**rpsJ (Small ribosomal subunit protein uS10) in Bacillus subtilis**

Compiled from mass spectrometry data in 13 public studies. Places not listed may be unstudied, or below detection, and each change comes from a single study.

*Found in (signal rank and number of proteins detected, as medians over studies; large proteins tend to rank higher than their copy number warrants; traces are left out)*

cultured cells	no. 93 of 1700 (8 studies, middle half 24 to 140)
spores	no. 320 of 1500 (2 studies, 200 to 430)
spores and germinating cells	no. 360 of 1500 (1 study)

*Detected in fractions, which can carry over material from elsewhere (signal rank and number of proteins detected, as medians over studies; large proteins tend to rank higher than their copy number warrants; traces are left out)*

cultured cells, soluble fraction	no. 31 of 1700 (1 study)
cultured cells, cytosol	no. 140 of 930 (2 studies)

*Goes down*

3% ethanol (60 min) vs untreated — Bacillus subtilis PY79 wild-type cells — 2.3x (n=3)
transition phase vs late exponential phase, wild type — Bacillus subtilis 168 cells grown in LB — 1.9x (n=4)